Title: Small molecules in raw softneck garlic cloves (Allium sativum)

Softneck garlic bulbs from grocery stores were peeled, chopped, freeze-dried and powdered, then profiled by reverse-phase liquid chromatography–mass spectrometry in negative ion mode. Garlic cloves store carbohydrate largely as fructans, chains of fructose built on sucrose.

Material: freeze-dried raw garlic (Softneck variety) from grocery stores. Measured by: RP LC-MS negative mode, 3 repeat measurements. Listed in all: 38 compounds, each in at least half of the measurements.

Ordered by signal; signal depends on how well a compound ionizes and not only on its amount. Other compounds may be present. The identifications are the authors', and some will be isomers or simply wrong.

Citric acid; Pyruvic acid; Aconitic acid; Pyroglutamic acid; Histidine; 1,1-Kestotetraose; 1-Kestose; Linoleic acid; Pantothenic acid; Uridine; Coniferin; FA 18:3; Caffeic acid; Inosine; 2-Methylcitric acid or Homocitric acid; Phytic acid.
Glycerol; Salidroside; O-Sulfotyrosine; FA 14:2 (tentative): detected in 2 of 3; Digalactosylglycerol (tentative); Sinapic acid; Oleoyl ethanolamide; N6-Acetyllysine; N-Acetylmethionine; FA 16:2: detected in 2 of 3; FA 10:1 (tentative): detected in 2 of 3; Ferulic acid; FA 20:2; FA 22:1; 5,6-Dihydrouridine; Jasmonic acid.
6-Oxopiperidine-2-carboxylic acid: detected in 2 of 3; N-Acetylphenylalanine; 3-(3-Amino-3-carboxypropyl)uridine (tentative); Octadecanedioic acid: detected in 2 of 3; Pinoresinol: detected in 2 of 3; N6-Carbamoylthreonyladenosine: detected in 2 of 3.

The fructo-oligosaccharides 1-kestose and 1,1-kestotetraose, short members of the fructan series garlic stores, rank among the most intense signals after the organic acids and histidine. The sulfur compounds that give garlic its flavour are mostly not captured in this acidic, negative-mode panel.